# Oryza sativa Os04g0534400 – Os04g0534400 protein

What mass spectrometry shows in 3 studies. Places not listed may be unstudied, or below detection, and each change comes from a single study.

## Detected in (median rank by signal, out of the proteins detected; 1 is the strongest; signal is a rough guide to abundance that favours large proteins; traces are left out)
- seed [no. 2000 of 6000 (1 study)]
- shoot (Oryza sativa with Rhizoctonia solani) [no. 1900 of 4300 (1 study)]
- shoot [no. 1900 of 4300 (1 study)]
- leaf [no. 3300 of 7700 (2 studies, 2600 to 3900)]